**Protein S100-A6 (S100a6) in Rattus norvegicus**

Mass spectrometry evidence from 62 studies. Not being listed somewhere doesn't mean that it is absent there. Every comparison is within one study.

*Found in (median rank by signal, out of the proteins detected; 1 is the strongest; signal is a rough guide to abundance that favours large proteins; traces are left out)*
- prostate [rank 19 of 3900 (1 study)]
- lung [rank 30 of 5100 (3 studies, 22 to 700)]
- bone marrow mesenchymal stromal cells [rank 47 of 7300 (1 study)]
- bronchoalveolar lavage fluid [rank 19 of 470 (1 study)]
- trigeminal ganglion [rank 64 of 4800 (1 study)]
- periodontal ligament [rank 40 of 600 (1 study)]
- PC12 cells [rank 100 of 3600 (1 study)]
- C6 cells [rank 60 of 1100 (2 studies, 21 to 98)]
- glomerulus [rank 160 of 6200 (1 study)]
- astrocytes [rank 65 of 780 (1 study)]
- kidney tubules [rank 210 of 5900 (1 study)]
- colon [rank 120 of 1800 (1 study)]
- cardiac fibroblasts [rank 200 of 2800 (1 study)]
- cardiomyocytes [rank 290 of 4000 (3 studies, 44 to 3800)]
- urine [rank 210 of 1900 (1 study)]
- skin [rank 160 of 780 (1 study)]
- submandibular gland [rank 400 of 4700 (1 study)]
- atrial cardiomyocytes [rank 420 of 4400 (1 study)]
- spleen [rank 350 of 2600 (1 study)]
- primary hepatocytes [rank 380 of 2200 (1 study)]
- muscle [rank 360 of 1400 (1 study)]
- kidney [rank 630 of 4000 (6 studies, 130 to 860)]
- skeletal muscle [rank 600 of 2600 (2 studies, 480 to 710)]
- right atrium [rank 920 of 5700 (1 study)]
- RCS cells [rank 700 of 3400 (1 study)]
- heart [rank 800 of 4100 (10 studies, middle half 520 to 1100)]
- left atrium [rank 1100 of 5600 (1 study)]
- testis [rank 840 of 3000 (4 studies, 700 to 920)]
- right ventricle [rank 860 of 3200 (2 studies, 360 to 1400)]
- liver microtissues [rank 620 of 880 (1 study)]
- heart left ventricle [rank 1200 of 2800 (3 studies, 490 to 2100)]
- spinal cord [rank 1700 of 4900 (3 studies, 250 to 2400)]
- cerebral cortex [rank 1600 of 3900 (1 study)]
- left ventricle [rank 1900 of 5400 (1 study)]
- cochlea [rank 1300 of 2000 (1 study)]
- brain [rank 2300 of 5800 (2 studies, 1800 to 2900)]
- cardiomyocyte-neuron co-culture [rank 1600 of 2500 (1 study)]
- Sertoli cells [rank 2300 of 4400 (1 study)]
- liver [rank 2200 of 3700 (5 studies, 1500 to 2900)]
- hippocampus [rank 3400 of 8000 (3 studies, 2100 to 4900)]
- neocortex [rank 2200 of 3300 (1 study)]
- lateral septum [rank 2400 of 3800 (1 study)]
- neurointermediate lobe of pituitary [rank 4000 of 7400 (2 studies, 3600 to 4300)]

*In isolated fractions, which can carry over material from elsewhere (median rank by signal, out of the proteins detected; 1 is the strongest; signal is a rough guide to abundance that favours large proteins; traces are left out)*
- neonatal ventricular myocytes, culture medium [rank 170 of 620 (1 study)]

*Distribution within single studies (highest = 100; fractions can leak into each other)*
- lung 100, spleen 13, heart 9, kidney 8, down to testis 4
- lung 100, skeletal muscle 9, kidney 9, testis 4
- tumor cell spheroids 100, angiotumoroids 52, microvascular fragment spheroids 34

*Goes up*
- MCAO with 14 days reperfusion vs sham, in right cerebral cortex of adult rats: 3.6-fold (n=4)
- NHE6 knockout vs wild type, in hippocampus of young (1.5-month-old) male rats: 2.1-fold (n=7)
- NHE6 knockout vs wild type, in hippocampus of 8.5-month-old male rats: 5.7-fold (n=7)
- Tbx18 transduction vs GFP transduction, in neonatal rat ventricular myocytes in culture: 2.8-fold (n=5)
- Torin1 vs untreated, Fam134a knockout, in rat RCS chondrosarcoma cells: 1.6-fold (n=4)

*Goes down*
- angiotumoroid (tumor cells plus microvascular fragments) vs tumor cell spheroid, in angiotumoroids of primary rat breast tumor cells co-cultured with adipose-derived microvascular fragments in low-attachment culture vs spheroids of primary rat breast tumor cells grown in low-attachment culture: 1.9-fold (n=4)
- bile acid diet (1% w/w, 10 days) vs control diet, in colonic epithelial cells isolated from male Wistar Munich rats: 1.8-fold (n=5)
- 25 Gy irradiation vs non-irradiated control, 3 days after, in heart tissue of adult male Lewis rats: 1.3-fold (n=3)
- 3D spheroid culture vs 2D monolayer culture, in primary cells from DMBA-induced mammary tumours of female Wistar rats, expanded in culture: 1.9-fold (n=5)

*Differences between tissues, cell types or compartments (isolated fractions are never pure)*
- C6 glioma cells vs astrocytes, in Rattus norvegicus: 1.7-fold lower (n=11)
- defect callus with scaffold vs contralateral bone, diabetic rats, 21 days, in femoral bone tissue of rats: 2.1-fold higher (n=4)
- kidney vs lung, in Rattus norvegicus: 11-fold lower (n=8, technical repeats)
- kidney vs liver, in Rattus norvegicus: quantified only in kidney (n=3)
- lung vs kidney, in Rattus norvegicus: 10-fold higher (n=4)
- skeletal muscle vs liver, both fresh frozen, in Rattus norvegicus: 16-fold higher (n=4)
- testis vs liver, both fresh frozen, in Rattus norvegicus: 8.6-fold higher (n=4)
- testis vs kidney, in Rattus norvegicus: 2-fold lower (n=4)